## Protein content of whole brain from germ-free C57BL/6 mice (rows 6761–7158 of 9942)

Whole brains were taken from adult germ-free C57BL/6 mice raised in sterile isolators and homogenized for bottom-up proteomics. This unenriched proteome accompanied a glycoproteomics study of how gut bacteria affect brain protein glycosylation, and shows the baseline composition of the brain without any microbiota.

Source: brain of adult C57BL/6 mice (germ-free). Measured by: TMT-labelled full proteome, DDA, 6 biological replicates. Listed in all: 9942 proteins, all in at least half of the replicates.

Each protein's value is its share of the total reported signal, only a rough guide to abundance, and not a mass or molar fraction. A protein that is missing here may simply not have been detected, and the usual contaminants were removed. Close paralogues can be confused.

6761. Ccdc149 [F6V035]; 6.8 ppm
6762. Kctd13 [Q8BGV7]; 6.8 ppm
6763. Elp5 [Q99L85]; 6.8 ppm
6764. Cep104 [Q80V31]; 6.8 ppm
6765. Acy3 [Q91XE4]; 6.8 ppm
6766. S1pr5 [Q91X56]; 6.8 ppm
6767. Slc13a4 [Q8BZ82]; 6.8 ppm
6768. Notch3 [Q61982]; 6.8 ppm
6769. Vwa5b2 [Q3UR50]; 6.8 ppm
6770. Kcnk10 [Q8BUW1]; 6.8 ppm
6771. Notch2 [O35516]; 6.8 ppm
6772. Morf4l2 [Q9R0Q4]; 6.8 ppm
6773. Ints12 [Q9D168]; 6.8 ppm
6774. Samd1 [D3YXK1]; 6.8 ppm
6775. Cck [P09240]; 6.8 ppm
6776. Spire2 [Q8K1S6]; 6.8 ppm
6777. Nol6 [Q8R5K4]; 6.8 ppm
6778. Ccdc97 [Q9DBT3]; 6.8 ppm
6779. Arl10 [Q9QXJ4]; 6.8 ppm
6780. Kank1 [E9Q238]; 6.8 ppm
6781. Atf1 [P81269]; 6.8 ppm
6782. Cntnap5b [Q0V8T8]; 6.8 ppm
6783. Naa12 [Q9CQX6]; 6.8 ppm
6784. Dyrk1b [Q9Z188]; 6.8 ppm
6785. Podxl [Q9R0M4]; 6.8 ppm
6786. Rnf5 [O35445]; 6.7 ppm
6787. Vstm2a [Q8R0A6]; 6.7 ppm
6788. Atm [Q62388]; 6.7 ppm
6789. Utp15 [Q8C7V3]; 6.7 ppm
6790. Cluap1 [Q8R3P7]; 6.7 ppm
6791. Nop53 [Q8BK35]; 6.7 ppm
6792. Mrps21 [P58059]; 6.7 ppm
6793. Zbtb11 [G5E8B9]; 6.7 ppm
6794. Nmnat3 [Q99JR6]; 6.7 ppm
6795. Trim24 [Q64127]; 6.7 ppm
6796. Armcx2 [Q6A058]; 6.7 ppm
6797. Dnmbp [Q6TXD4]; 6.7 ppm
6798. Ccdc9b [A3KGF9]; 6.7 ppm
6799. Atp23 [Q9CWQ3]; 6.7 ppm
6800. Xxylt1 [Q3U4G3]; 6.7 ppm
6801. Prrt1 [O35449]; 6.7 ppm
6802. Slc25a53 [A2AF28]; 6.7 ppm
6803. Lingo2 [Q3URE9]; 6.6 ppm
6804. Utp6 [Q8VCY6]; 6.6 ppm
6805. Cmss1 [Q9CZT6]; 6.6 ppm
6806. Nsg2 [P47759]; 6.6 ppm
6807. Camta2 [Q80Y50]; 6.6 ppm
6808. Zcchc8 [Q9CYA6]; 6.6 ppm
6809. Dusp19 [Q8K4T5]; 6.6 ppm
6810. Aven [Q9D9K3]; 6.6 ppm
6811. Sephs1 [Q8BH69]; 6.6 ppm
6812. Grk5 [Q8VEB1]; 6.6 ppm
6813. Arl6ip1 [Q9JKW0]; 6.6 ppm
6814. Tspan15 [F7BWT7]; 6.6 ppm
6815. Serping1 [P97290]; 6.6 ppm
6816. Trpc4 [Q9QUQ5]; 6.6 ppm
6817. Reep3 [Q99KK1]; 6.6 ppm
6818. Bbs9 [Q811G0]; 6.6 ppm
6819. Fbxo7 [Q3U7U3]; 6.6 ppm
6820. Ccser1 [Q8C0C4]; 6.6 ppm
6821. Enox1 [Q8BHR2]; 6.6 ppm
6822. Cox15 [Q8BJ03]; 6.6 ppm
6823. Hist2h2aa1 [Q6GSS7]; 6.6 ppm
6824. Wls [Q6DID7]; 6.6 ppm
6825. Podxl2 [Q8CAE9]; 6.6 ppm
6826. Phyh [O35386]; 6.6 ppm
6827. Iqcj-Schip1 [A0A088MLT8]; 6.6 ppm
6828. Tor1aip2 [Q8BYU6]; 6.6 ppm
6829. Hebp2 [Q9WU63]; 6.6 ppm
6830. Pdzd11 [Q9CZG9]; 6.6 ppm
6831. Mdc1 [Q5PSV9]; 6.6 ppm
6832. Acsm4 [Q80W40]; 6.6 ppm
6833. Mtg1 [Q8R2R6]; 6.6 ppm
6834. Gpn1 [Q8VCE2]; 6.6 ppm
6835. Slc45a1 [Q8BIV7]; 6.5 ppm
6836. Qtrt2 [B8ZXI1]; 6.5 ppm
6837. Ssh1 [Q76I79]; 6.5 ppm
6838. Fam114a1 [Q9D281]; 6.5 ppm
6839. Pmch [P56942]; 6.5 ppm
6840. Aldh16a1 [Q571I9]; 6.5 ppm
6841. Dcp2 [Q9CYC6]; 6.5 ppm
6842. Htatip2 [Q9Z2G9]; 6.5 ppm
6843. Pvr [Q8K094]; 6.5 ppm
6844. Mcts2 [Q9CQ21]; 6.5 ppm
6845. Ciz1 [Q8VEH2]; 6.5 ppm
6846. Usp2 [O88623]; 6.5 ppm
6847. Msrb1 [Q9JLC3]; 6.5 ppm
6848. Trim66 [Q924W6]; 6.5 ppm
6849. Mrpl23 [O35972]; 6.5 ppm
6850. Bcl11a [Q9QYE3]; 6.5 ppm
6851. Tceal1 [Q921P9]; 6.5 ppm
6852. Traf3ip1 [Q149C2]; 6.5 ppm
6853. Kcnh5 [Q920E3]; 6.5 ppm
6854. Polr2j [O08740]; 6.5 ppm
6855. Rpusd3 [Q14AI6]; 6.5 ppm
6856. Pon1 [P52430]; 6.5 ppm
6857. Samd9l [Q69Z37]; 6.5 ppm
6858. Tmem200b [D3Z0P8]; 6.5 ppm
6859. Pkd2 [O35245]; 6.4 ppm
6860. Trim35 [Q8C006]; 6.4 ppm
6861. R3hcc1l [Q8BJM3]; 6.4 ppm
6862. Zmat2 [Q9CPW7]; 6.4 ppm
6863. Cibar1 [Q8BP22]; 6.4 ppm
6864. Pcdha4 [O88689]; 6.4 ppm
6865. Cdk7 [Q03147]; 6.4 ppm
6866. Setx [A2AKX3]; 6.4 ppm
6867. Nav2 [E9Q842]; 6.4 ppm
6868. Grtp1 [Q9D3N8]; 6.4 ppm
6869. Uncharacterized protein CXorf38 homolog (Q8C5K5); 6.4 ppm
6870. Cdh20 [Q9Z0M3]; 6.4 ppm
6871. Nxph1 [Q61200]; 6.4 ppm
6872. Dhx37 [Q6NZL1]; 6.4 ppm
6873. Mrps14 [Q9CR88]; 6.4 ppm
6874. Cldn10 [Q9Z0S6]; 6.4 ppm
6875. Nicn1 [Q9CQM0]; 6.4 ppm
6876. Exosc5 [Q9CRA8]; 6.4 ppm
6877. Atp2a1 [Q8R429]; 6.4 ppm
6878. Mkrn1 [Q9QXP6]; 6.4 ppm
6879. Eef2k [O08796]; 6.4 ppm
6880. Rab43 [Q8CG50]; 6.4 ppm
6881. Cbx4 [O55187]; 6.4 ppm
6882. Dnaaf9 [Q7TT23]; 6.4 ppm
6883. Pex13 [Q9D0K1]; 6.4 ppm
6884. Hs2st1 [Q8R3H7]; 6.4 ppm
6885. Bud13 [Q8R149]; 6.4 ppm
6886. Tprn [A2AI08]; 6.4 ppm
6887. Tstd3 [Q9D0B5]; 6.4 ppm
6888. Ralgps1 [A2AR50]; 6.4 ppm
6889. Hcfc2 [Q9D968]; 6.4 ppm
6890. Taf5 [Q8C092]; 6.4 ppm
6891. Tubgcp5 [Q8BKN5]; 6.4 ppm
6892. Oard1 [Q8R5F3]; 6.4 ppm
6893. Rnf146 [Q9CZW6]; 6.3 ppm
6894. Pik3c2b [E9QAN8]; 6.3 ppm
6895. Syt9 [Q9R0N9]; 6.3 ppm
6896. Asic2 [Q925H0]; 6.3 ppm
6897. Dohh [Q99LN9]; 6.3 ppm
6898. Ccdc74a [E9Q9U8]; 6.3 ppm
6899. Vwa1 [Q8R2Z5]; 6.3 ppm
6900. Ebp [P70245]; 6.3 ppm
6901. Protein C3orf33 homolog (Q8BN57); 6.3 ppm
6902. Rrp7a [Q9D1C9]; 6.3 ppm
6903. Cfi [Q61129]; 6.3 ppm
6904. Tmem100 [Q9CQG9]; 6.3 ppm
6905. Clcn5 [Q9WVD4]; 6.3 ppm
6906. Bfar [Q8R079]; 6.3 ppm
6907. S100a4 [P07091]; 6.3 ppm
6908. Ccdc120 [A2AEV7]; 6.3 ppm
6909. Mbd2 [Q9Z2E1]; 6.3 ppm
6910. Apbb1ip [Q8R5A3]; 6.3 ppm
6911. Ep300 [B2RWS6]; 6.3 ppm
6912. Glra2 [Q7TNC8]; 6.3 ppm
6913. Myo10 [F8VQB6]; 6.3 ppm
6914. Glrx2 [Q923X4]; 6.3 ppm
6915. Ccdc85b [Q6PDY0]; 6.3 ppm
6916. Ctbs [Q8R242]; 6.3 ppm
6917. Mgat1 [P27808]; 6.3 ppm
6918. Txnl4a [P83877]; 6.3 ppm
6919. Susd5 [G3UW60]; 6.3 ppm
6920. Znf260 [Q62513]; 6.3 ppm
6921. Plod3 [Q9R0E1]; 6.3 ppm
6922. Lmod1 [Q8BVA4]; 6.3 ppm
6923. Pip5k1b [P70181]; 6.2 ppm
6924. Emsy [Q8BMB0]; 6.2 ppm
6925. C8b [Q8BH35]; 6.2 ppm
6926. Lztr1 [Q9CQ33]; 6.2 ppm
6927. Mrpl30 [Q9D7N6]; 6.2 ppm
6928. Pdpn [Q62011]; 6.2 ppm
6929. Selenok [Q9JLJ1]; 6.2 ppm
6930. Fnip1 [Q68FD7]; 6.2 ppm
6931. Fggy [A2AJL3]; 6.2 ppm
6932. Sema4c [Q64151]; 6.2 ppm
6933. Ypel5 [P62700]; 6.2 ppm
6934. Lrif1 [Q8CDD9]; 6.2 ppm
6935. Kcnf1 [Q7TSH7]; 6.2 ppm
6936. Kdm5a [Q3UXZ9]; 6.2 ppm
6937. Ddx51 [Q6P9R1]; 6.2 ppm
6938. Ciao2b [Q9D187]; 6.2 ppm
6939. Znf280c [Q6P3Y5]; 6.2 ppm
6940. Pde6d [O55057]; 6.2 ppm
6941. Ecd [Q9CS74]; 6.2 ppm
6942. Iah1 [Q9DB29]; 6.2 ppm
6943. Rcor3 [Q6PGA0]; 6.2 ppm
6944. Phf8 [Q80TJ7]; 6.2 ppm
6945. Mybpc1 [A0A571BEN1]; 6.2 ppm
6946. Colgalt1 [Q8K297]; 6.2 ppm
6947. Smarcad1 [Q04692]; 6.2 ppm
6948. Scn7a [B1AYL1]; 6.1 ppm
6949. Rusc1 [Q8BG26]; 6.1 ppm
6950. Pgghg [Q8BP56]; 6.1 ppm
6951. Drp2 [Q05AA6]; 6.1 ppm
6952. Slc7a6os [Q7TPE5]; 6.1 ppm
6953. Rgl1 [Q60695]; 6.1 ppm
6954. Ctnnal1 [O88327]; 6.1 ppm
6955. Slc35e1 [Q8CD26]; 6.1 ppm
6956. Ifngr1 [P15261]; 6.1 ppm
6957. Oprl1 [P35377]; 6.1 ppm
6958. Pus10 [Q9D3U0]; 6.1 ppm
6959. Pon3 [Q62087]; 6.1 ppm
6960. Nxn [P97346]; 6.1 ppm
6961. Ajap1 [A2ALI5]; 6.1 ppm
6962. Ss18l1 [Q8BW22]; 6.1 ppm
6963. Cep120 [Q7TSG1]; 6.1 ppm
6964. Fetub [Q9QXC1]; 6.1 ppm
6965. Sppl2a [Q9JJF9]; 6.1 ppm
6966. Ppcdc [Q8BZB2]; 6.1 ppm
6967. Ntan1 [Q64311]; 6.1 ppm
6968. Kti12 [Q9D1R2]; 6.1 ppm
6969. Mrps2 [Q924T2]; 6.1 ppm
6970. Utp18 [Q5SSI6]; 6.1 ppm
6971. Alox12 [P39655]; 6.1 ppm
6972. Klhdc2 [Q4G5Y1]; 6.1 ppm
6973. Tmem278 [Q3TYP4]; 6.1 ppm
6974. Churc1 [Q6DG52]; 6.1 ppm
6975. Brd3os [A0A1B0GRB6]; 6 ppm
6976. Trappc2l [Q9JME7]; 6 ppm
6977. Wdr3 [Q8BHB4]; 6 ppm
6978. Cdkal1 [Q91WE6]; 6 ppm
6979. Ttpal [Q9D3D0]; 6 ppm
6980. Slc22a17 [Q9D9E0]; 6 ppm
6981. Bdnf [P21237]; 6 ppm
6982. Kxd1 [Q80XH1]; 6 ppm
6983. Sox10 [Q04888]; 6 ppm
6984. Nfxl1 [E9Q8I7]; 6 ppm
6985. Kcnj9 [P48543]; 6 ppm
6986. Ptcd1 [Q8C2E4]; 6 ppm
6987. Zscan18 [E9PUD6]; 6 ppm
6988. Lgmn [O89017]; 6 ppm
6989. Ctdsp1 [P58466]; 6 ppm
6990. Osbpl5 [Q9ER64]; 6 ppm
6991. Fbxl8 [Q8CIG9]; 6 ppm
6992. Hkdc1 [Q91W97]; 6 ppm
6993. Mocs1 [Q5RKZ7]; 6 ppm
6994. Nek3 [Q9R0A5]; 6 ppm
6995. Il18 [P70380]; 6 ppm
6996. Egr3 [P43300]; 5.9 ppm
6997. Gpalpp1 [Q69ZC8]; 5.9 ppm
6998. Abcg4 [Q91WA9]; 5.9 ppm
6999. Nbeal2 [Q6ZQA0]; 5.9 ppm
7000. Prorsd1 [Q9D820]; 5.9 ppm
7001. Mapkbp1 [Q6NS57]; 5.9 ppm
7002. Mob1b [Q8BPB0]; 5.9 ppm
7003. Fam47e [D3YWC7]; 5.9 ppm
7004. Pstpip2 [Q99M15]; 5.9 ppm
7005. Sirt3 [Q8R104]; 5.9 ppm
7006. Pop1 [Q8K205]; 5.9 ppm
7007. Foxp1 [P58462]; 5.9 ppm
7008. Mtrf1 [Q8K126]; 5.9 ppm
7009. Gsta3 [P30115]; 5.9 ppm
7010. Stx3 [Q64704]; 5.9 ppm
7011. Exosc3 [Q7TQK4]; 5.9 ppm
7012. Nifk [Q91VE6]; 5.9 ppm
7013. Htr1a [Q64264]; 5.9 ppm
7014. Sp4 [Q62445]; 5.9 ppm
7015. Stn1 [Q8K2X3]; 5.9 ppm
7016. Znf668 [Q8K2R5]; 5.9 ppm
7017. Kri1 [Q8VDQ9]; 5.9 ppm
7018. S100a11 [P50543]; 5.9 ppm
7019. Tdp2 [Q9JJX7]; 5.9 ppm
7020. Zcchc18 [Q8VD24]; 5.8 ppm
7021. Itga4 [Q00651]; 5.8 ppm
7022. Coil [Q5SU73]; 5.8 ppm
7023. Cyp4x1 [Q6A152]; 5.8 ppm
7024. Taf5l [Q91WQ5]; 5.8 ppm
7025. Cbfb [Q08024]; 5.8 ppm
7026. Utp20 [Q5XG71]; 5.8 ppm
7027. Szrd1 [Q6NXN1]; 5.8 ppm
7028. Garem2 [Q6PAJ3]; 5.8 ppm
7029. Ddx28 [Q9CWT6]; 5.8 ppm
7030. Dnajc21 [E9Q8D0]; 5.8 ppm
7031. Afap1 [Q80YS6]; 5.8 ppm
7032. Celf5 [A0A5F8MPH2]; 5.8 ppm
7033. Ttn [A2ASS6]; 5.8 ppm
7034. Stat6 [P52633]; 5.8 ppm
7035. Helb [Q6NVF4]; 5.8 ppm
7036. Afg3l1 [Q920A7]; 5.8 ppm
7037. Gjb1 [P28230]; 5.8 ppm
7038. Znf827 [Q505G8]; 5.8 ppm
7039. Rab13 [Q9DD03]; 5.8 ppm
7040. Brms1l [Q3U1T3]; 5.8 ppm
7041. Ssx2ip [Q8VC66]; 5.8 ppm
7042. Herc3 [A6H6S0]; 5.8 ppm
7043. Glutaredoxin-like protein C5orf63 homolog (Q9CWB7); 5.8 ppm
7044. Cblb [Q3TTA7]; 5.8 ppm
7045. Ring1 [O35730]; 5.8 ppm
7046. Rhobtb3 [Q9CTN4]; 5.8 ppm
7047. Man2a1 [P27046]; 5.8 ppm
7048. Dhx32 [Q8BZS9]; 5.8 ppm
7049. Rnf220 [Q6PDX6]; 5.8 ppm
7050. Phlda1 [Q62392]; 5.8 ppm
7051. Pex2 [P55098]; 5.8 ppm
7052. Dcaf12l1 [Q8CBW4]; 5.7 ppm
7053. Actr5 [Q80US4]; 5.7 ppm
7054. Xrcc4 [Q924T3]; 5.7 ppm
7055. Pid1 [Q3UBG2]; 5.7 ppm
7056. Pop4 [Q9CR08]; 5.7 ppm
7057. 2410002F23Rik [Q3TE80]; 5.7 ppm
7058. Tlcd4 [Q8CGF5]; 5.7 ppm
7059. Mrps16 [Q9CPX7]; 5.7 ppm
7060. Nsd3 [Q6P2L6]; 5.7 ppm
7061. Stard13 [Q923Q2]; 5.7 ppm
7062. Zfyve28 [Q6ZPK7]; 5.7 ppm
7063. Pdcd2 [P46718]; 5.7 ppm
7064. Serpinb8 [O08800]; 5.7 ppm
7065. Hdac3 [O88895]; 5.7 ppm
7066. Bysl [O54825]; 5.7 ppm
7067. Nxt2 [Q3UNA4]; 5.7 ppm
7068. Tefm [Q5SSK3]; 5.7 ppm
7069. Cetn3 [O35648]; 5.7 ppm
7070. Cabp1 [Q9JLK7]; 5.7 ppm
7071. Clptm1l [Q8BXA5]; 5.7 ppm
7072. Klhl42 [Q8BFQ9]; 5.7 ppm
7073. Polr2i [P60898]; 5.7 ppm
7074. Mgat2 [Q921V5]; 5.7 ppm
7075. C1ql3 [Q9ESN4]; 5.7 ppm
7076. Uggt2 [E9Q4X2]; 5.7 ppm
7077. Tmem209 [Q8BRG8]; 5.7 ppm
7078. Wdr75 [Q3U821]; 5.7 ppm
7079. Tent4b [Q68ED3]; 5.7 ppm
7080. Tmem119 [Q8R138]; 5.7 ppm
7081. Macir [Q8VEB3]; 5.7 ppm
7082. Dpyd [Q8CHR6]; 5.6 ppm
7083. Nmnat1 [Q9EPA7]; 5.6 ppm
7084. Usp3 [Q91W36]; 5.6 ppm
7085. Zfpm2 [Q8CCH7]; 5.6 ppm
7086. Csrp2 [P97314]; 5.6 ppm
7087. Mb [P04247]; 5.6 ppm
7088. Rgs17 [Q9QZB0]; 5.6 ppm
7089. Foxj3 [Q8BUR3]; 5.6 ppm
7090. Scgn [Q91WD9]; 5.6 ppm
7091. Sil1 [Q9EPK6]; 5.6 ppm
7092. Nrg2 [P56974]; 5.6 ppm
7093. Selenop [P70274]; 5.6 ppm
7094. Ralgps2 [Q9ERD6]; 5.6 ppm
7095. Bcl10 [Q9Z0H7]; 5.6 ppm
7096. Slc35f3 [Q1LZI2]; 5.6 ppm
7097. Rgs20 [Q9QZB1]; 5.6 ppm
7098. Phyhd1 [Q9DB26]; 5.6 ppm
7099. Kcnj12 [P52187]; 5.6 ppm
7100. Dvl2 [Q60838]; 5.6 ppm
7101. Abhd13 [Q80UX8]; 5.6 ppm
7102. Dnajc15 [Q78YY6]; 5.6 ppm
7103. Stard3nl [Q9DCI3]; 5.6 ppm
7104. Cant1 [Q8VCF1]; 5.6 ppm
7105. C5 [P06684]; 5.6 ppm
7106. Cdadc1 [Q8BMD5]; 5.6 ppm
7107. Eef1akmt1 [Q9CY45]; 5.6 ppm
7108. Fgfr2 [P21803]; 5.6 ppm
7109. Rnf216 [P58283]; 5.5 ppm
7110. Atg4b [Q8BGE6]; 5.5 ppm
7111. Adipor1 [Q91VH1]; 5.5 ppm
7112. Cdk5rap2 [Q8K389]; 5.5 ppm
7113. Prpf38a [Q4FK66]; 5.5 ppm
7114. Hsbp1 [Q9CQZ1]; 5.5 ppm
7115. Stk26 [Q99JT2]; 5.5 ppm
7116. Nkiras2 [Q9CR56]; 5.5 ppm
7117. Fam76b [Q80XP8]; 5.5 ppm
7118. Klc3 [Q91W40]; 5.5 ppm
7119. Asb1 [Q9WV74]; 5.5 ppm
7120. Jund [P15066]; 5.5 ppm
7121. Steep1 [Q8VDP2]; 5.5 ppm
7122. Ocln [Q61146]; 5.5 ppm
7123. Mphosph10 [Q810V0]; 5.5 ppm
7124. Entpd6 [Q3U0P5]; 5.5 ppm
7125. Gon7 [P0C8B4]; 5.5 ppm
7126. Cntnap3 [E9PY62]; 5.5 ppm
7127. Map3k9 [Q3U1V8]; 5.5 ppm
7128. Abcd4 [O89016]; 5.5 ppm
7129. Nrap [Q80XB4]; 5.5 ppm
7130. Paip2b [Q91W45]; 5.5 ppm
7131. Dok4 [Q99KE3]; 5.5 ppm
7132. Slc27a3 [O88561]; 5.5 ppm
7133. Akr1b8 [P45377]; 5.5 ppm
7134. Satb2 [Q8VI24]; 5.5 ppm
7135. Ero1b [Q8R2E9]; 5.5 ppm
7136. Mphosph6 [Q9D1Q1]; 5.5 ppm
7137. Psmg2 [Q9EST4]; 5.5 ppm
7138. Dync2li1 [Q8K0T2]; 5.5 ppm
7139. Sox8 [Q04886]; 5.5 ppm
7140. Exosc9 [Q9JHI7]; 5.4 ppm
7141. Cry2 [Q9R194]; 5.4 ppm
7142. Kcnk4 [O88454]; 5.4 ppm
7143. Ddx47 [Q9CWX9]; 5.4 ppm
7144. Nprl3 [Q8VIJ8]; 5.4 ppm
7145. Rbm7 [Q9CQT2]; 5.4 ppm
7146. Aaas [P58742]; 5.4 ppm
7147. Apoc3 [P33622]; 5.4 ppm
7148. Erich5 [Q8K0S2]; 5.4 ppm
7149. Trappc2 [Q9CQP2]; 5.4 ppm
7150. Rad54l2 [Q99NG0]; 5.4 ppm
7151. Clstn2 [Q9ER65]; 5.4 ppm
7152. Sult1d1 [Q3UZZ6]; 5.4 ppm
7153. Pf4 [Q9Z126]; 5.4 ppm
7154. Map3k20 [Q9ESL4]; 5.4 ppm
7155. Zkscan1 [Q8BGS3]; 5.4 ppm
7156. Gorab [Q8BRM2]; 5.4 ppm
7157. Pold3 [Q9EQ28]; 5.4 ppm
7158. Abca8b [Q8K440]; 5.4 ppm